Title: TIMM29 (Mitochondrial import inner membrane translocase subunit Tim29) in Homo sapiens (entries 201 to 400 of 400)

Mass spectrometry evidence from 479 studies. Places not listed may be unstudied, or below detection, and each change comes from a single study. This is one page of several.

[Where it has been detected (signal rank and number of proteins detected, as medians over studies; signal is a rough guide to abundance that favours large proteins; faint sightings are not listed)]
PSN1 cells; #4400 of 8900 (1 study)
GP2d cells; #3800 of 6700 (1 study)
MCF10A cells; #4000 of 7300 (4 studies, 2900 to 4900)
COR-L24 cells; #4300 of 8500 (1 study)
UM-UC-3 cells; #3400 of 5200 (1 study)
colon organoids; #4100 of 7500 (1 study)
LS1034 cells; #4200 of 7900 (1 study)
astrocytes (Homo sapiens with Severe acute respiratory syndrome coronavirus 2); #3500 of 5600 (1 study)
LGG275 astrocytoma cells; #3500 of 5300 (1 study)
AMO-1 cells; #3400 of 5300 (1 study)
germinal vesicle oocytes; #3700 of 6000 (1 study)
neurons; #3600 of 5800 (1 study)
mammary xenograft tumor (Homo sapiens with Mus musculus); #4300 of 8100 (1 study)
KG-1 cells; #3700 of 6000 (1 study)
HAP1 cells; #4100 of 7200 (6 studies, 3100 to 4600)
liver spheroids; #3700 of 5900 (1 study)
patient-derived tumoroids; #3900 of 6600 (1 study)
pericytes (Homo sapiens with Human immunodeficiency virus 1 with Severe acute respiratory syndrome coronavirus 2); #3900 of 6500 (1 study)
iPSC-derived neurons; #4200 of 7600 (2 studies, 3600 to 4800)
peripheral blood leukemia cells; #3600 of 5600 (3 studies, 3500 to 3600)
HEK293 Flp-In cells; #4400 of 8400 (1 study)
QBI-293 cells; #4000 of 7000 (1 study)
sperm; #4000 of 6800 (2 studies, 3100 to 4800)
DLD-1 cells; #4600 of 8900 (3 studies, 3800 to 5200)
DAOY cells; #4100 of 7000 (1 study)
peripheral blood AML blasts; #3600 of 5500 (1 study)
MM6 cells; #3700 of 5900 (1 study)
Jurkat cells; #4200 of 7500 (5 studies, 3200 to 4200)
iPSC-derived macrophages; #4100 of 7200 (2 studies, 3300 to 4900)
KM12SM cells; #4000 of 6700 (1 study)
anterior lens capsule; #3600 of 5500 (1 study)
HPNE cells; #3400 of 4900 (1 study)
pericytes (Homo sapiens with Severe acute respiratory syndrome coronavirus 2); #3900 of 6500 (1 study)
OVCAR-8 cells; #4000 of 6600 (1 study)
pancreatic neuroendocrine neoplasm; #4100 of 7000 (1 study)
Calu-3 cells; #4200 of 7400 (2 studies, 3600 to 4900)
hepatic stellate cells; #3900 of 6400 (1 study)
NCI-H660 cells; #4800 of 9500 (1 study)
PLB-985 cells; #3800 of 5900 (1 study)
WM239A cells; #4200 of 7200 (1 study)
AML cells; #3900 of 6300 (2 studies, 3700 to 4200)
exocrine pancreas parenchyma; #3800 of 5900 (1 study)
SNU-423 cells; #4000 of 6600 (1 study)
craniopharyngioma; #3600 of 5300 (1 study)
blood outgrowth endothelial cells; #4600 of 8300 (1 study)
Hs 578T cells; #3800 of 5800 (1 study)
double-positive cells; #3800 of 5800 (1 study)
pancreatic cancer cells; #4000 of 6300 (3 studies, 2200 to 5000)
naive T cells; #3700 of 5400 (1 study)
OCI-AML3 cells; #3900 of 6000 (1 study)
OCI-AML5 cells; #3900 of 5900 (1 study)
embryonic stem cells; #4300 of 7200 (3 studies, 2800 to 6500)
organotypic epidermis; #4100 of 6700 (1 study)
SK-N-BE(2) cells (Homo sapiens with Human alphaherpesvirus 3); #3800 of 5600 (1 study)
kidney tubulointerstitium; #4200 of 6800 (1 study)
Kasumi-1 cells; #3900 of 5900 (1 study)
kidney endothelial cells; #4700 of 8500 (1 study)
transplanted colon organoids; #4200 of 6700 (1 study)
A673 cells; #4100 of 6300 (1 study)
CD34+ hematopoietic stem/progenitor cells; #4300 of 7000 (1 study)
U2OS cells; #4600 of 7800 (6 studies, 3100 to 5800)
THP-1 cells; #4100 of 6200 (3 studies, 3700 to 4900)
Hep3B2.1-7 cells; #4200 of 6600 (1 study)
tumor pericytes; #3900 of 5600 (1 study)
SET-2 cells; #4000 of 5900 (1 study)
fibroblasts (Homo sapiens with human cytomegalovirus); #4200 of 6600 (1 study)
cholangiocytes; #4500 of 7500 (1 study)
RKO cells; #4500 of 7300 (3 studies, 3000 to 4800)
K029A cells; #4200 of 6300 (1 study)
MM.1S cells; #4000 of 5900 (3 studies, 3700 to 5600)
DKFZ-BT66 cells; #4000 of 5700 (1 study)
Calu-3 cells (Homo sapiens with Severe acute respiratory syndrome coronavirus 2); #4600 of 7500 (2 studies, 3900 to 5300)
SIG-M5 cells; #4000 of 5800 (1 study)
LS174T cells; #4100 of 6000 (1 study)
GSC456 glioblastoma stem cells; #4400 of 7000 (1 study)
MFM223 and MDA-MB-231 cells; #4400 of 6900 (1 study)
lung endothelial cells; #4900 of 8500 (1 study)
A549-hACE2 cells (Homo sapiens with Severe acute respiratory syndrome coronavirus 2); #4400 of 6700 (1 study)
medulloblastoma tumor; #4900 of 8300 (1 study)
cardiac endothelial cells; #4900 of 8400 (1 study)
endothelial colony forming cells; #4900 of 8300 (1 study)
HCT116 cells; #4600 of 7400 (7 studies, 3700 to 6100)
AsPC-1 cells; #4400 of 6700 (1 study)
GAMG cells; #4500 of 7000 (2 studies)
SaOS-2 cells; #4500 of 7000 (1 study)
NB4 cells; #4200 of 6000 (1 study)
NCI-H929 cells; #5000 of 8500 (1 study)
SKM-1 cells; #4200 of 6000 (1 study)
Flp-In 293 cells; #4800 of 7700 (1 study)
brain endothelial cells; #5000 of 8500 (1 study)
A549 cells (Homo sapiens with Simian adenovirus Y25 with Severe acute respiratory syndrome coronavirus 2); #4400 of 6400 (1 study)
renal proximal tubular epithelial cells (Homo sapiens with BK polyomavirus); #4400 of 6400 (1 study)
synovial membrane; #4600 of 7000 (1 study)
TEX cells; #4500 of 6800 (1 study)
placenta barrier model; #4600 of 7000 (1 study)
HT-29 cells; #5000 of 8300 (4 studies, 2300 to 6400)
colorectal tumor; #4900 of 8000 (2 studies, 3600 to 6200)
renal proximal tubular epithelial cells; #4400 of 6400 (1 study)
T24 cells; #4900 of 7700 (2 studies, 4000 to 5800)
U937 cells; #4400 of 6400 (1 study)
A549-hACE2 cells; #4500 of 6700 (1 study)
SNU-C5 cells (Homo sapiens with Escherichia coli); #5300 of 9100 (1 study)
medulloblastoma; #4900 of 7700 (2 studies, 4800 to 5000)
SW1990 cells; #4700 of 7000 (1 study)
Ramos cells; #4500 of 6600 (3 studies, 2200 to 4600)
U1 cells (Homo sapiens with Human immunodeficiency virus 1); #4500 of 6400 (1 study)
A375 cells; #5000 of 8000 (2 studies, 4700 to 5400)
liver endothelial cells; #5200 of 8400 (1 study)
HUVEC; #5200 of 8500 (3 studies, 4100 to 5200)
iPSC-derived cardiac cells; #4700 of 6800 (1 study)
SNU-C5 cells; #5100 of 8000 (1 study)
Ewing sarcoma cells; #4900 of 7300 (1 study)
aortic endothelial cells; #5300 of 8600 (1 study)
BT-20 cells; #5200 of 8100 (1 study)
BT-549 cells; #4800 of 7000 (1 study)
retinal pigment epithelium; #4800 of 7100 (1 study)
liver metastasis; #4800 of 7000 (1 study)
MEL202 R625G-DEG cells; #5200 of 7900 (1 study)
lentoid bodies; #5500 of 8700 (1 study)
lung; #5900 of 9800 (2 studies, 5400 to 6300)
1BR3-hTERT cells; #5100 of 7400 (1 study)
pancreatic tumor; #5200 of 7600 (1 study)
kidney tubular epithelial cells; #5800 of 9200 (1 study)
JJN-3 cells; #5800 of 8400 (1 study)
head and neck squamous cell carcinoma tumor; #6300 of 9200 (1 study)

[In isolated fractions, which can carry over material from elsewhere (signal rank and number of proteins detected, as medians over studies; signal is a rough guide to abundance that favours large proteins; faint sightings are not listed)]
K562 cells, mitochondria; #450 of 3100 (1 study)
HEK293T cells, mitochondria; #530 of 2900 (1 study)
MDA-MB-231 cells, membranes; #700 of 4300 (1 study)
HAP1 cells, mitochondria; #600 of 2700 (1 study)
neuroblastoma xenograft, plasma membrane; #810 of 4500 (1 study)
U2OS cells, mitochondria-enriched membranes; #750 of 3900 (1 study)
HEK293 cells, mitochondria; #1100 of 6900 (3 studies, 1000 to 1900)
induced pluripotent stem cells, mitochondria-enriched membranes; #770 of 3300 (1 study)
glioblastoma cells, mitochondria-associated membranes; #1400 of 7500 (1 study)
U2OS cells, mitochondrial membranes; #1000 of 3600 (1 study)
engineered vascular tissue, ECM-enriched extract (guanidine); #2100 of 7800 (1 study)
engineered vascular tissue, soluble extract; #2400 of 8100 (1 study)

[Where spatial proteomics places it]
mitochondrion; NCI-H1568 cells, NCI-H1975 cells, NCI-H2009 cells, NCI-H727 cells, Flp-In 293 cells, MRC-5 cells, fibroblasts, U2OS cells, liver, HEK293 cells, SGBS adipocytes, THP-1 cells, iNeurons, A549 cells

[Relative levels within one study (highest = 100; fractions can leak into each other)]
hepatocytes 100, liver sinusoidal endothelial cells 42, hepatic stellate cells 25, Kupffer cells 21
KYSE-270 cells 100, SU.86.86 cells 96, TT cells 66, COR-L24 cells 29
Hep3B cells 100, HuH-1 cells 87, PH5CH hepatocytes 83, HepG2 cells 81, down to HLF cells 46
NCI-H1975 cells 100, MCF7 cells 88, NCI-H2030 cells 80, BLM cells 68, down to A431 cells 28
PH5CM-LTb1 cells 100, PH5CH-LTm cells 84, Hep3B cells 84, HuH-1 cells 73, down to HLF cells 39
fractions of MDA-MB-231 cells: motile vesicles 100, blebbisomes 79, large extracellular vesicles 44, small extracellular vesicles 2

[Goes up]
CR-1-31-B (10 nM, 36 h) vs DMSO, in human A375 melanoma cells: 1.6x (n=4)
14 days of differentiation (PBS) vs undifferentiated, in human neural stem cells differentiated in culture for 14 days vs human neural stem cells in culture: 1.8x (n=3)
STIL vs FOXJ1-negative epithelium, in laser-microdissected epithelial cells from human fallopian tube lesions and high-grade serous carcinoma: 1.5x (n=8)
hypoxia (1% O2, 1 week) vs normoxia (21% O2), in human HEK293 wild-type cells: 2.1x (n=3)
chronic heat stress 39 °C for 1 day vs 37 °C, wild type, in human HEK293T cells: 1.6x (n=3)
PHD2 and GSTP1 double knockout vs control, in human HT29 colorectal cancer cells: 1.6x (n=3)
MERS-CoV infection (24 h) vs mock, in human Huh7 hepatoma cells: 1.4x (n=3)
Inflachromene (5 days) vs untreated, in proliferative early-passage human IMR90 lung fibroblasts: 1.5x (n=3)
day 13 of differentiation vs day 0 iPSCs, in human Ff-I01 iPSCs differentiated into hepatocyte-like cells in 2D culture: 1.7x (n=3)
day 17 of differentiation vs day 0 iPSCs, in human Ff-I01 iPSCs differentiated into hepatocyte-like cells in 2D culture: 3.3x (n=2)
day 21 of differentiation vs day 0 iPSCs, in human Ff-I01 iPSCs differentiated into hepatocyte-like cells in 2D culture: 2.5x (n=3)
apical-out suspension culture vs Matrigel culture, both in differentiation medium for 6 days, in human jejunal enteroids derived from adult stem cells: 1.9x (n=4)
imatinib-resistant ImR vs parental K562, both drug-free, in human K562 chronic myeloid leukemia cells and their imatinib-resistant derivative ImR: 1.4x (n=4)
day 18 vs day 0 of neuronal induction, 3D culture, in human ReNcell neural stem cells differentiated into neurons: 1.3x (n=2)
retinoic acid in 10% FBS for 6 days vs undifferentiated, in human SH-SY5Y neuroblastoma cells: 4x (n=3)
retinoic acid then retinoic acid plus TPA in 10% FBS for 6 days vs undifferentiated, in human SH-SY5Y neuroblastoma cells: 2.6x (n=3)
retinoic acid in 3% FBS for 6 days vs undifferentiated, in human SH-SY5Y neuroblastoma cells: 3.3x (n=3)
differentiation for 10 days vs undifferentiated, wild type, in human SH-SY5Y neuroblastoma cells: 1.8x (n=3)
Semliki Forest virus infection vs mock, in human THP-1 cells: 1.8x (n=4)
PMA-differentiated M0 macrophages vs undifferentiated THP-1 monocytes, in PMA-differentiated human THP-1 macrophages vs human THP-1 cells: 2.3x (n=3)

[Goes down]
22Rv1 prostate cancer cells vs benign RWPE-1 cells, both in MEM, in human 22Rv1 prostate cancer cells vs human RWPE-1 benign prostate epithelial cells: 1.5x (n=3)
TGS1 knockdown vs control shRNA, in human acute myeloid leukaemia cells: 1.6x (n=3)
embryoid bodies vs iPSCs, in embryoid bodies differentiated from human hi12 iPSCs vs human hi12 induced pluripotent stem cells: 1.4x (n=3)
GTPBP8 knockout vs wild type, in mitochondria isolated from human HEK293 cells: 1.5x (n=3)
COX6B1 knockout vs wild type, in human HEK293 cells: 1.7x (n=3)
MG132 vs DMSO in complete medium, in human HEK293T cells: 1.7x (n=4)
day 1 vs day 0 of neuronal differentiation, in H9 human embryonic stem cells differentiating into induced neurons by NGN2 induction: 1.5x (n=2)
day 2 vs day 0 of neuronal differentiation, in H9 human embryonic stem cells differentiating into induced neurons by NGN2 induction: 1.4x (n=2)
day 6 vs day 0 of neuronal differentiation, in H9 human embryonic stem cells differentiating into induced neurons by NGN2 induction: 1.5x (n=2)
day 12 vs day 0 of neuronal differentiation, in H9 human embryonic stem cells differentiating into induced neurons by NGN2 induction: 1.3x (n=2)
day 10 of neuronal differentiation vs undifferentiated iPSCs, in human KOLF2.1J iPSCs differentiated into neurons in culture: 1.5x (n=5)
day 14 of neuronal differentiation vs undifferentiated iPSCs, in human KOLF2.1J iPSCs differentiated into neurons in culture: 1.9x (n=5)
day 28 of neuronal differentiation vs undifferentiated iPSCs, in human KOLF2.1J iPSCs differentiated into neurons in culture: 1.6x (n=5)
CL1-5 cell line vs CL1-0 cell line, in membrane proteins from human lung adenocarcinoma cell lines: 2.3x (n=3)
palbociclib alone (enlarged) vs palbociclib plus Torin1 for 6 days, in human RPE1 cells arrested in G1 with palbociclib: 1.6x (n=3)
enlarged cells vs contact-inhibited cells, both in palbociclib for 6 days, in human RPE1 cells arrested in G1 with palbociclib: 1.4x (n=3)
FT671 vs DMSO, undifferentiated, in human SH-SY5Y neuroblastoma cells: 2.3x (n=3)

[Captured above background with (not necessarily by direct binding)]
FLAG-PLIN5 pull-down vs FLAG-β-Gal pull-down, in anti-FLAG pull-downs from human AC16 cardiomyocytes: quantified only in PLIN5 wt IP (n=3)
RP11-433J24.5 microprotein pull-down vs FLAG control, in anti-FLAG pull-downs from human cells expressing FLAG-tagged constructs: quantified only in RP11-433J24.5 bait (n=3)
TMEM126A-Flag pull-down vs wild-type control, digitonin, in anti-FLAG pull-downs from human cultured cells: quantified only in TMEM126A-Flag Dig (n=3)
AGT-Mi-expressing cells vs untransfected cells, anti-AGT pull-down, in anti-AGT immunoprecipitates from human HEK293 cells: 2.3x (n=3)
COX4-FLAG pull-down vs untagged control, in anti-FLAG pull-downs from human HEK293 cells: quantified only in COX4-FLAG WT (n=3)
wild-type GATAD1 pull-down vs non-induced control, in anti-FLAG pull-downs from human Flp-In T-REx HEK-293 cells expressing BirA-FLAG-GATAD1: 3.4x (n=3)
GATAD1 S102A pull-down vs non-induced control, in anti-FLAG pull-downs from human Flp-In T-REx HEK-293 cells expressing BirA-FLAG-GATAD1: 2.7x (n=3)
FLAG-TOM20 pull-down vs control pull-down, in anti-FLAG pull-downs of mitochondria from human HEK293 Flp-In T-REx cells: 2.7x (n=4)
TOMM22-FLAG pull-down vs empty vector pull-down, in anti-FLAG pull-downs from mitochondria of human HEK293T cells: 2.5x (n=4)
TOMM22-FLAG pull-down vs empty vector pull-down, both after tBu-PhoX crosslinking, in anti-FLAG pull-downs from mitochondria of human HEK293T cells: 2.6x (n=5)
FLAG-BAD pull-down vs empty vector pull-down, in anti-FLAG pull-downs from human HKE3 colon cancer cells: 9.2x (n=6)
StcE E447D pull-down vs unenriched lysate, in StcE E447D mucin pull-downs from human K562 leukemia cell lysate vs human K562 leukemia cell lysate: 7.6x (n=3)
GFP-VPS4a pull-down vs GFP control pull-down, in anti-GFP pull-downs from human U2OS cells: quantified only in VPS4a bait (n=3)

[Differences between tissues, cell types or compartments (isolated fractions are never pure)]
density fraction 7 (mitochondria-enriched EVs) vs fraction 4 (endo-lysosomal-enriched EVs), in extracellular vesicles isolated by density gradient from postmortem brain tissue of individuals with Alzheimer's disease: quantified only in Fraction 7 (n=8)
membrane/organelle fraction vs cytosol, resting cells, in Homo sapiens CD4+ T cells: 4.4x higher (n=3)
isolated cerebral vessels vs bulk cortical tissue, in cortical brain tissue of healthy adult humans: 2.3x higher (n=4)
hepatic stellate cells vs hepatocytes, in Homo sapiens: 3.8x lower (n=3)
liver sinusoidal endothelial cells vs hepatocytes, in Homo sapiens: 2.4x lower (n=3)
MoVes vs small EVs, in extracellular vesicles from human MDA-MB-231 breast cancer cells: 60x higher (n=3)